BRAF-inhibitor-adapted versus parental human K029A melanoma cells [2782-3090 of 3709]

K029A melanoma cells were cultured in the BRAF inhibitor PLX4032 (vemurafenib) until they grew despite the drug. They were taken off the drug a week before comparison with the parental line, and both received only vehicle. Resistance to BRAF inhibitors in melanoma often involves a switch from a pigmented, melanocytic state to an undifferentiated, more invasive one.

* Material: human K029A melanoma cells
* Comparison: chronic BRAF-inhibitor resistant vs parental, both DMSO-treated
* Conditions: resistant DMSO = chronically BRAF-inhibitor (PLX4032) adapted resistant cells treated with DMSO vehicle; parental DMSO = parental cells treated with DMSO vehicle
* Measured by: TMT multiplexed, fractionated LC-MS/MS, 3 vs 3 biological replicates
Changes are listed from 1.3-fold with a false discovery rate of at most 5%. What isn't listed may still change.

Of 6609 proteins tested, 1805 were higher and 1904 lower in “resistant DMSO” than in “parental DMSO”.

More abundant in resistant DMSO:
G2/mitotic-specific cyclin-B1 (CCNB1): 1.4×, 3/3 agree; Bromodomain-containing protein 8 (BRD8): 1.4×, 3/3 agree; DNA-binding protein RFX5 (RFX5): 1.4×, 3/3 agree; MORF4 family-associated protein 1 (MRFAP1): 1.4×, 3/3 agree; Cell adhesion molecule 1 (CADM1): 1.4×, 3/3 agree; Pre-mRNA-splicing factor SYF2 (SYF2): 1.4×, 3/3 agree; Torsin-3A (TOR3A): 1.4×, 3/3 agree; Trafficking protein particle complex subunit 4 (TRAPPC4): 1.4×, 3/3 agree; Arylsulfatase E (ARSE): 1.4×, 3/3 agree; PHD finger protein 10 (PHF10): 1.4×, 3/3 agree; Spindle and kinetochore-associated protein 3 (SKA3): 1.4×, 3/3 agree; Eukaryotic translation initiation factor 2 subunit 1 (EIF2S1): 1.4×, 3/3 agree; Chromosome 20 open reading frame 129 (FAM83D): 1.4×, 3/3 agree; Leucine-rich repeat and calponin homology domain-containing protein 4 (LRCH4): 1.4×, 3/3 agree; Probable E3 ubiquitin-protein ligase IRF2BPL (IRF2BPL): 1.4×, 3/3 agree; G1/S-specific cyclin-E2 (CCNE2): 1.4×, 3/3 agree; Transcription initiation factor TFIID subunit 12 (TAF12): 1.4×, 3/3 agree; Charged multivesicular body protein 1a (CHMP1A): 1.4×, 3/3 agree; Mediator of RNA polymerase II transcription subunit 16 (MED16): 1.4×, 3/3 agree; Cold shock domain-containing protein E1 (CSDE1): 1.4×, 3/3 agree; EBNA1 binding protein 2, isoform CRA_d (EBNA1BP2): 1.4×, 3/3 agree; Cilia- and flagella-associated protein 20 (CFAP20): 1.4×, 3/3 agree; Probable fibrosin-1 (FBRS): 1.4×, 3/3 agree.
Mediator of RNA polymerase II transcription subunit 31 (MED31): 1.4×, 3/3 agree; NLR family member X1 (NLRX1): 1.4×, 3/3 agree; Microtubule-associated protein 1A (MAP1A): 1.4×, 3/3 agree; DNA-directed RNA polymerase III subunit RPC4 (POLR3D): 1.4×, 3/3 agree; Testis-specific Y-encoded-like protein 1 (TSPYL1): 1.4×, 3/3 agree; Endoplasmic reticulum transmembrane helix translocase (ATP13A1): 1.4×, 3/3 agree; Structural maintenance of chromosomes protein 5 (SMC5): 1.4×, 3/3 agree; Heat shock 70 kDa protein 14 (HSPA14): 1.4×, 3/3 agree; RNA-binding protein 28 (RBM28): 1.4×, 3/3 agree; Uridine-cytidine kinase 2 (UCK2): 1.4×, 3/3 agree; Polycomb protein EED (EED): 1.4×, 3/3 agree; Patatin-like phospholipase domain-containing protein 6 (PNPLA6): 1.4×, 3/3 agree; Protein SSXT (SS18): 1.4×, 3/3 agree; Pre-mRNA-splicing factor SPF27 (BCAS2): 1.4×, 3/3 agree; mRNA-decapping enzyme 1A (DCP1A): 1.4×, 3/3 agree; Sorcin (SRI): 1.4×, 3/3 agree; Kelch repeat and BTB domain-containing protein 6 (KBTBD6): 1.4×, 3/3 agree; Exportin-2 (CSE1L): 1.4×, 3/3 agree; Peptidyl-prolyl cis-trans isomerase H (PPIH): 1.4×, 3/3 agree; Mediator of RNA polymerase II transcription subunit 18 (MED18): 1.4×, 3/3 agree; Small ribosomal subunit protein eS6 (RPS6): 1.4×, 3/3 agree; Alpha-mannosidase 2 (MAN2A1): 1.4×, 3/3 agree; Microtubule cross-linking factor 2 (MTCL2): 1.4×, 3/3 agree.
Heat shock protein 105 kDa (HSPH1): 1.4×, 3/3 agree; Protein THEM6 (THEM6): 1.4×, 3/3 agree; Nucleolar complex protein 2 homolog (NOC2L): 1.4×, 3/3 agree; GATOR2 complex protein WDR59 (WDR59): 1.4×, 3/3 agree; Ribosome biogenesis regulatory protein homolog (RRS1): 1.4×, 3/3 agree; ARAF protein (ARAF): 1.4×, 3/3 agree; Acireductone dioxygenase (ADI1): 1.4×, 3/3 agree; tRNA-dihydrouridine(47) synthase [NAD(P)(+)]-like (DUS3L): 1.4×, 3/3 agree; WD repeat domain phosphoinositide-interacting protein 4 (WDR45): 1.4×, 3/3 agree; Arginine/serine-rich protein PNISR (PNISR): 1.4×, 3/3 agree; Phosphomannomutase 2 (PMM2): 1.4×, 3/3 agree; Polyadenylate-binding protein-interacting protein 1 (PAIP1): 1.4×, 3/3 agree; Elongation factor-like GTPase 1 (EFL1): 1.4×, 3/3 agree; 28S rRNA (cytosine(4447)-C(5))-methyltransferase (NOP2): 1.4×, 3/3 agree; Transcription factor AP-4 (TFAP4): 1.4×, 3/3 agree; Cytoplasmic tRNA 2-thiolation protein 2 (CTU2): 1.4×, 3/3 agree; PAN2-PAN3 deadenylation complex catalytic subunit PAN2 (PAN2): 1.4×, 3/3 agree; Cohesin subunit SA-1 (STAG1): 1.4×, 3/3 agree; RNA-binding protein FUS (FUS): 1.4×, 3/3 agree; Small ribosomal subunit protein mS26 (MRPS26): 1.4×, 3/3 agree; Nuclear receptor coactivator 4 (NCOA4): 1.4×, 3/3 agree; GDP-fucose protein O-fucosyltransferase 1 (POFUT1): 1.4×, 3/3 agree; Ribosomal RNA small subunit methyltransferase NEP1 (EMG1): 1.4×, 3/3 agree.
Regulator of nonsense transcripts 1 (UPF1): 1.4×, 3/3 agree; Coiled-coil domain containing 12, isoform CRA_a (CCDC12): 1.4×, 3/3 agree; Probable proline--tRNA ligase, mitochondrial (PARS2): 1.4×, 3/3 agree; Neuropilin-2 (NRP2): 1.4×, 3/3 agree; Nonsense-mediated mRNA decay factor SMG9 (SMG9): 1.4×, 3/3 agree; Isochorismatase domain-containing protein 1 (ISOC1): 1.4×, 3/3 agree; Protein SREK1IP1 (SREK1IP1): 1.4×, 3/3 agree; TAF6-like RNA polymerase II p300/CBP-associated factor-associated factor 65 kDa subunit 6L (TAF6L): 1.4×, 3/3 agree; E3 ubiquitin-protein ligase Praja-2 (PJA2): 1.4×, 3/3 agree; Unconventional myosin-Ie (MYO1E): 1.4×, 3/3 agree; Serine/threonine-protein kinase N2 (PKN2): 1.4×, 3/3 agree; GPALPP motifs-containing protein 1 (GPALPP1): 1.4×, 3/3 agree; NEDD4-binding protein 1 (N4BP1): 1.4×, 3/3 agree; Aminoacyl tRNA synthase complex-interacting multifunctional protein 1 (AIMP1): 1.4×, 3/3 agree; Replication factor C subunit 1 (RFC1): 1.4×, 3/3 agree; RNA binding motif protein 7, isoform CRA_c (RBM7): 1.4×, 3/3 agree; RNA polymerase II-associated protein 3 (RPAP3): 1.4×, 3/3 agree; Protein KRI1 homolog (KRI1): 1.4×, 3/3 agree; Sphingosine kinase 2 (SPHK2): 1.4×, 3/3 agree; Serine/threonine-protein phosphatase 2A activator (PTPA): 1.4×, 3/3 agree; RAD50-interacting protein 1 (RINT1): 1.4×, 3/3 agree; Periodic tryptophan protein 2 homolog (PWP2): 1.4×, 3/3 agree; eEF1A lysine and N-terminal methyltransferase (METTL13): 1.4×, 3/3 agree.
Ribosome biogenesis protein BRX1 homolog (BRIX1): 1.4×, 3/3 agree; Clustered mitochondria protein homolog (CLUH): 1.4×, 3/3 agree; Coiled-coil domain-containing protein 77 (CCDC77): 1.4×, 3/3 agree; Mannosyl-oligosaccharide glucosidase (MOGS): 1.4×, 3/3 agree; Mitotic spindle assembly checkpoint protein MAD2A (MAD2L1): 1.4×, 3/3 agree; Regulation of nuclear pre-mRNA domain-containing protein 2 (RPRD2): 1.4×, 3/3 agree; Uncharacterized protein C11orf98 (C11orf98): 1.4×, 3/3 agree; DNA oxidative demethylase ALKBH2 (ALKBH2): 1.4×, 3/3 agree; Low-density lipoprotein receptor-related protein 6 (LRP6): 1.4×, 3/3 agree; Protein diaphanous homolog 1 (DIAPH1): 1.4×, 3/3 agree; Rho-associated protein kinase 2 (ROCK2): 1.4×, 3/3 agree; DNA excision repair protein ERCC-5 (ERCC5): 1.4×, 3/3 agree; Bromodomain adjacent to zinc finger domain protein 1A (BAZ1A): 1.4×, 3/3 agree; Pre-mRNA-splicing factor RBM22 (RBM22): 1.4×, 3/3 agree; Pre-mRNA-splicing regulator WTAP (WTAP): 1.4×, 3/3 agree; Glycogen phosphorylase, liver form (PYGL): 1.4×, 3/3 agree; Microtubule-actin cross-linking factor 1, isoforms 1/2/3/5 (MACF1): 1.4×, 3/3 agree; YEATS domain-containing protein 4 (YEATS4): 1.4×, 3/3 agree; T-complex protein 1 subunit theta (CCT8): 1.4×, 3/3 agree; Ubiquilin-2 (UBQLN2): 1.4×, 3/3 agree; Inhibitor of nuclear factor kappa-B kinase subunit alpha (CHUK): 1.4×, 3/3 agree; Synaptic vesicle glycoprotein 2A (SV2A): 1.4×, 3/3 agree; SH3KBP1-binding protein 1 (SHKBP1): 1.4×, 3/3 agree.
Inositol polyphosphate-5-phosphatase A (INPP5A): 1.4×, 3/3 agree; Protein Dr1 (DR1): 1.4×, 3/3 agree; Signal-induced proliferation-associated protein 1 (SIPA1): 1.4×, 3/3 agree; Vacuolar protein sorting-associated protein 72 homolog (VPS72): 1.4×, 3/3 agree; D-3-phosphoglycerate dehydrogenase (PHGDH): 1.4×, 3/3 agree; Transcription initiation factor TFIID subunit 6 (TAF6): 1.4×, 3/3 agree; Enhancer of mRNA-decapping protein 4 (EDC4): 1.4×, 3/3 agree; Mitogen-activated protein kinase kinase kinase kinase 4 (MAP4K4): 1.4×, 3/3 agree; Protein SMG7 (SMG7): 1.4×, 3/3 agree; Transducin beta-like protein 3 (TBL3): 1.4×, 3/3 agree; Serine/threonine-protein kinase D2 (PRKD2): 1.4×, 3/3 agree; NADH dehydrogenase [ubiquinone] iron-sulfur protein 4, mitochondrial (NDUFS4): 1.4×, 3/3 agree; Pre-B-cell leukemia transcription factor 2 (PBX2): 1.4×, 3/3 agree; E3 ubiquitin-protein ligase Hakai (CBLL1): 1.4×, 3/3 agree; Adenylate kinase isoenzyme 6 (AK6): 1.4×, 3/3 agree; Transcription factor SPT20 homolog (SUPT20H): 1.4×, 3/3 agree; Tyrosyl-DNA phosphodiesterase 1 (TDP1): 1.4×, 3/3 agree; RNA-binding protein with multiple splicing (RBPMS): 1.4×, 3/3 agree; DNA-directed RNA polymerase II subunit RPB11-a (POLR2J): 1.4×, 3/3 agree; AT-rich interactive domain-containing protein 4B (ARID4B): 1.4×, 3/3 agree; Centrosomal protein of 120 kDa (CEP120): 1.4×, 3/3 agree; Endoglin (ENG): 1.4×, 3/3 agree; PDZ and LIM domain protein 2 (PDLIM2): 1.4×, 3/3 agree.
Clathrin light chain B (CLTB): 1.4×, 3/3 agree; Cysteine and histidine-rich domain-containing protein 1 (CHORDC1): 1.4×, 3/3 agree; Protein transport protein Sec24A (SEC24A): 1.4×, 3/3 agree; Transcriptional repressor p66-beta (GATAD2B): 1.4×, 3/3 agree; Threonine--tRNA ligase 1, cytoplasmic (TARS1): 1.4×, 3/3 agree; Kinesin-like protein KIF15 (KIF15): 1.4×, 3/3 agree; Serine/threonine-protein kinase ATR (ATR): 1.4×, 3/3 agree; Guanine nucleotide-binding protein G(I)/G(S)/G(O) subunit gamma-5 (GNG5): 1.4×, 3/3 agree; Esterase OVCA2 (OVCA2): 1.4×, 3/3 agree; Actin maturation protease (ACTMAP): 1.4×, 3/3 agree; Guanine nucleotide-binding protein G(i) subunit alpha-3 (GNAI3): 1.4×, 3/3 agree; Sulfhydryl oxidase 1 (QSOX1): 1.4×, 3/3 agree; Ubiquitin carboxyl-terminal hydrolase 7 (USP7): 1.4×, 3/3 agree; LanC-like protein 2 (LANCL2): 1.4×, 3/3 agree; Sprouty-related, EVH1 domain-containing protein 1 (SPRED1): 1.4×, 3/3 agree; Putative E3 ubiquitin-protein ligase UBR7 (UBR7): 1.4×, 3/3 agree; Small ribosomal subunit protein uS11m (MRPS11): 1.4×, 3/3 agree.

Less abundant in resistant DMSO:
Factor VII-activating protease (HABP2): 1.5×, 3/3 agree; Casein kinase I isoform delta (CSNK1D): 1.5×, 3/3 agree; Protein tyrosine phosphatase type IVA 2 (PTP4A2): 1.5×, 3/3 agree; Ribosomal RNA-processing protein 8 (RRP8): 1.5×, 3/3 agree; Liprin-beta-1 (PPFIBP1): 1.5×, 3/3 agree; Protein mono-ADP-ribosyltransferase PARP9 (PARP9): 1.5×, 3/3 agree; Tyrosine-protein phosphatase non-receptor type 14 (PTPN14): 1.5×, 3/3 agree; Septin-9 (SEPTIN9): 1.5×, 3/3 agree; Signal recognition particle 9 kDa protein (SRP9): 1.5×, 3/3 agree; Zinc finger protein basonuclin-2 (BNC2): 1.5×, 3/3 agree; Very large A-kinase anchor protein (CRYBG3): 1.5×, 3/3 agree; SCY1-like protein 2 (SCYL2): 1.5×, 3/3 agree; Axin interactor, dorsalization-associated protein (AIDA): 1.5×, 3/3 agree; N(4)-(beta-N-acetylglucosaminyl)-L-asparaginase (AGA): 1.5×, 3/3 agree; Superoxide dismutase [Cu-Zn] (SOD1): 1.5×, 3/3 agree; Zinc finger protein 516 (ZNF516): 1.5×, 3/3 agree; Phenylalanine--tRNA ligase beta subunit (FARSB): 1.5×, 3/3 agree; Abl interactor 1 (ABI1): 1.5×, 3/3 agree; Dolichyl-diphosphooligosaccharide--protein glycosyltransferase subunit 2 (RPN2): 1.5×, 3/3 agree; Protein XRP2 (RP2): 1.5×, 3/3 agree; Long-chain-fatty-acid--CoA ligase 4 (ACSL4): 1.5×, 3/3 agree; DNA repair and recombination protein RAD54-like (RAD54L): 1.5×, 3/3 agree; SEC14 domain and spectrin repeat-containing protein 1 (SESTD1): 1.5×, 3/3 agree; Peptidyl-prolyl cis-trans isomerase-like 1 (PPIL1): 1.5×, 3/3 agree; Mitochondrial Rho GTPase 1 (RHOT1): 1.5×, 3/3 agree.
Arf-GAP with Rho-GAP domain, ANK repeat and PH domain-containing protein 1 (ARAP1): 1.5×, 3/3 agree; Glutamine and serine-rich protein 1 (QSER1): 1.5×, 3/3 agree; Golgi integral membrane protein 4 (GOLIM4): 1.5×, 3/3 agree; Nucleolus and neural progenitor protein (NEPRO): 1.5×, 3/3 agree; WW domain-binding protein 11 (WBP11): 1.5×, 3/3 agree; Myotubularin (MTM1): 1.5×, 3/3 agree; FERM domain-containing protein 5 (FRMD5): 1.5×, 3/3 agree; High density lipoprotein binding protein (Vigilin), isoform CRA_a (HDLBP): 1.5×, 3/3 agree; Attractin (ATRN): 1.5×, 3/3 agree; FAST kinase domain-containing protein 2, mitochondrial (FASTKD2): 1.5×, 3/3 agree; Unconventional myosin-VI (MYO6): 1.5×, 3/3 agree; E3 UFM1-protein ligase 1 (UFL1): 1.5×, 3/3 agree; Receptor tyrosine-protein kinase erbB-2 (ERBB2): 1.5×, 3/3 agree; GH3 domain-containing protein (GHDC): 1.5×, 3/3 agree; Zinc finger protein 106 (ZNF106): 1.5×, 3/3 agree; Vacuolar protein sorting-associated protein 33A (VPS33A): 1.5×, 3/3 agree; Forkhead box protein K2 (FOXK2): 1.5×, 3/3 agree; Dysbindin (DTNBP1): 1.5×, 3/3 agree; AP-2 complex subunit alpha-2 (AP2A2): 1.5×, 3/3 agree; Dynein light chain Tctex-type 3 (DYNLT3): 1.5×, 3/3 agree; Ceroid-lipofuscinosis neuronal protein 5 (CLN5): 1.5×, 3/3 agree; BAG family molecular chaperone regulator 1 (BAG1): 1.5×, 3/3 agree; Tether containing UBX domain for GLUT4 (ASPSCR1): 1.5×, 3/3 agree; Signal recognition particle 14 kDa protein (SRP14): 1.5×, 3/3 agree; Protein FAM107B (FAM107B): 1.5×, 3/3 agree.
Inositol hexakisphosphate and diphosphoinositol-pentakisphosphate kinase 2 (PPIP5K2): 1.5×, 3/3 agree; Serine/threonine-protein phosphatase 6 regulatory ankyrin repeat subunit C (ANKRD52): 1.5×, 3/3 agree; Calmodulin-regulated spectrin-associated protein 1 (CAMSAP1): 1.5×, 3/3 agree; ATP synthase peripheral stalk subunit OSCP, mitochondrial (ATP5PO): 1.5×, 3/3 agree; Transcription elongation factor A protein-like 4 (TCEAL4): 1.5×, 3/3 agree; Eukaryotic initiation factor 4A-III (EIF4A3): 1.5×, 3/3 agree; Alpha-ketoglutarate-dependent dioxygenase alkB homolog 3 (ALKBH3): 1.5×, 3/3 agree; AP-3 complex subunit beta-1 (AP3B1): 1.5×, 3/3 agree; Protein unc-119 homolog B (UNC119B): 1.5×, 3/3 agree; Translocon-associated protein subunit delta (SSR4): 1.5×, 3/3 agree; Glycylpeptide N-tetradecanoyltransferase 1 (NMT1): 1.5×, 3/3 agree; Leucine-rich repeat-containing protein 57 (A0A3B3ISV5): 1.5×, 3/3 agree; Mitochondrial fission regulator 1 (MTFR1): 1.5×, 3/3 agree; E3 ubiquitin-protein ligase PPP1R11 (PPP1R11): 1.5×, 3/3 agree; Proto-oncogene tyrosine-protein kinase Src (SRC): 1.5×, 3/3 agree; E3 ubiquitin-protein ligase DZIP3 (DZIP3): 1.5×, 3/3 agree; Mitochondrial import inner membrane translocase subunit Tim21 (TIMM21): 1.5×, 3/3 agree; Complex I assembly factor TIMMDC1, mitochondrial (TIMMDC1): 1.5×, 3/3 agree; Polyhomeotic-like protein 1 (PHC1): 1.5×, 3/3 agree; Mitochondrial dynamics protein MID51 (MIEF1): 1.5×, 3/3 agree; SEC14-like protein 1 (SEC14L1): 1.5×, 3/3 agree; Lysine-rich nucleolar protein 1 (KNOP1): 1.5×, 3/3 agree; Adenosine deaminase (ADA): 1.5×, 3/3 agree; Heparan sulfate 2-O-sulfotransferase 1 (HS2ST1): 1.5×, 3/3 agree; Palmitoyl-protein thioesterase ABHD10, mitochondrial (ABHD10): 1.5×, 3/3 agree.
Phenylalanine--tRNA ligase, mitochondrial (FARS2): 1.5×, 3/3 agree; STE20/SPS1-related proline-alanine-rich protein kinase (STK39): 1.5×, 3/3 agree; Rabenosyn-5 (RBSN): 1.5×, 3/3 agree; Stromal cell-derived factor 2 (SDF2): 1.5×, 3/3 agree; Ankyrin repeat and MYND domain-containing protein 2 (ANKMY2): 1.5×, 3/3 agree; Peroxynitrite isomerase THAP4 (THAP4): 1.5×, 3/3 agree; Rho GTPase-activating protein 17 (ARHGAP17): 1.5×, 3/3 agree; Zinc finger CCCH domain-containing protein 13 (ZC3H13): 1.5×, 3/3 agree; Liprin-alpha-1 (PPFIA1): 1.5×, 3/3 agree; DnaJ homolog subfamily C member 9 (DNAJC9): 1.5×, 3/3 agree; DnaJ homolog subfamily C member 5 (DNAJC5): 1.5×, 3/3 agree; NADPH:adrenodoxin oxidoreductase, mitochondrial (FDXR): 1.5×, 3/3 agree; Ubiquitin thioesterase OTU1 (YOD1): 1.5×, 3/3 agree; Transitional endoplasmic reticulum ATPase (VCP): 1.5×, 3/3 agree; Triacylglycerol hydrolase DDHD2 (DDHD2): 1.5×, 3/3 agree; Plakophilin-4 (PKP4): 1.5×, 3/3 agree; HSPE1-MOB4 readthrough (HSPE1-MOB4): 1.5×, 3/3 agree; FHF complex subunit HOOK interacting protein 2A (FHIP2A): 1.5×, 3/3 agree; Poly [ADP-ribose] polymerase 1 (PARP1): 1.5×, 3/3 agree; Protein disulfide-isomerase A6 (PDIA6): 1.5×, 3/3 agree; Putative Polycomb group protein ASXL3 (ASXL3): 1.5×, 3/3 agree; Probable E3 ubiquitin-protein ligase HERC1 (HERC1): 1.5×, 3/3 agree; Early endosome antigen 1 (EEA1): 1.4×, 3/3 agree; Alpha-1,3-mannosyl-glycoprotein 4-beta-N-acetylglucosaminyltransferase B (MGAT4B): 1.4×, 3/3 agree; Histone-lysine N-methyltransferase KMT5B (KMT5B): 1.4×, 3/3 agree.
Nucleolin (NCL): 1.4×, 3/3 agree; Rab3 GTPase-activating protein catalytic subunit (RAB3GAP1): 1.4×, 3/3 agree; Ras-related protein Rab-35 (RAB35): 1.4×, 3/3 agree; Adenylyl cyclase-associated protein 1 (CAP1): 1.4×, 3/3 agree; MAP kinase-activated protein kinase 3 (MAPKAPK3): 1.4×, 3/3 agree; Actin-binding protein WASF2 (WASF2): 1.4×, 3/3 agree; Kinesin-like protein KIF14 (KIF14): 1.4×, 3/3 agree; Cingulin (CGN): 1.4×, 3/3 agree; Armadillo repeat-containing protein 1 (ARMC1): 1.4×, 3/3 agree; GPI transamidase component PIG-T (PIGT): 1.4×, 3/3 agree; PHD and RING finger domain-containing protein 1 (PHRF1): 1.4×, 3/3 agree; Elongation factor G, mitochondrial (GFM1): 1.4×, 3/3 agree; Folliculin-interacting protein 1 (FNIP1): 1.4×, 3/3 agree; Mitochondrial peptide methionine sulfoxide reductase (MSRA): 1.4×, 3/3 agree; 5'-nucleotidase domain-containing protein 1 (NT5DC1): 1.4×, 3/3 agree; PAX3- and PAX7-binding protein 1 (PAXBP1): 1.4×, 3/3 agree; Protein FAN (NSMAF): 1.4×, 3/3 agree; Inhibitor of growth protein 5 (ING5): 1.4×, 3/3 agree; Echinoderm microtubule-associated protein-like 2 (EML2): 1.4×, 3/3 agree; Nondiscriminating glutamyl-tRNA synthetase EARS2, mitochondrial (EARS2): 1.4×, 3/3 agree; Putative lipid scramblase CLPTM1 (CLPTM1): 1.4×, 3/3 agree; Gamma-secretase subunit APH-1A (APH1A): 1.4×, 3/3 agree; DALR anticodon-binding domain-containing protein 3 (DALRD3): 1.4×, 3/3 agree; Vacuolar protein sorting-associated protein 52 homolog (VPS52): 1.4×, 3/3 agree; Thioredoxin domain-containing protein 9 (TXNDC9): 1.4×, 3/3 agree.
Serine/Arginine-related protein 53 (RSRC1): 1.4×, 3/3 agree; Peptide chain release factor 1-like, mitochondrial (MTRF1L): 1.4×, 3/3 agree; Probable helicase with zinc finger domain (HELZ): 1.4×, 3/3 agree; Exportin-5 (XPO5): 1.4×, 3/3 agree; Hepatocyte growth factor-regulated tyrosine kinase substrate (HGS): 1.4×, 3/3 agree; Protein PML (PML): 1.4×, 3/3 agree; Tetraspanin-6 (TSPAN6): 1.4×, 3/3 agree; Acyl-coenzyme A thioesterase 8 (ACOT8): 1.4×, 3/3 agree; COX assembly mitochondrial protein homolog (CMC1): 1.4×, 3/3 agree; Protein ECT2 (ECT2): 1.4×, 3/3 agree; Dephospho-CoA kinase domain-containing protein (DCAKD): 1.4×, 3/3 agree; Erlin-2 (ERLIN2): 1.4×, 3/3 agree; Carbohydrate sulfotransferase 10 (CHST10): 1.4×, 3/3 agree; ATPase WRNIP1 (WRNIP1): 1.4×, 3/3 agree; Phosphatidylserine synthase 1 (PTDSS1): 1.4×, 3/3 agree; ADP/ATP translocase 1 (SLC25A4): 1.4×, 3/3 agree; ATP-dependent RNA helicase DDX18 (DDX18): 1.4×, 3/3 agree; Glycoprotein-N-acetylgalactosamine 3-beta-galactosyltransferase 1 (C1GALT1): 1.4×, 3/3 agree; Mitogen-activated protein kinase kinase kinase 2 (MAP3K2): 1.4×, 3/3 agree; Transmembrane protein 192 (TMEM192): 1.4×, 3/3 agree; Splicing factor ESS-2 homolog (ESS2): 1.4×, 3/3 agree; Thimet oligopeptidase (THOP1): 1.4×, 3/3 agree; Pseudouridylate synthase RPUSD4, mitochondrial (RPUSD4): 1.4×, 3/3 agree; Centrosomal protein of 128 kDa (CEP128): 1.4×, 3/3 agree; EARP and GARP complex-interacting protein 1 (EIPR1): 1.4×, 3/3 agree.
ATP-dependent RNA helicase DHX33 (DHX33): 1.4×, 3/3 agree; Legumain (LGMN): 1.4×, 3/3 agree; GPI-anchor transamidase component PIGS (PIGS): 1.4×, 3/3 agree; 39S ribosomal protein L4, mitochondrial (MRPL4): 1.4×, 3/3 agree.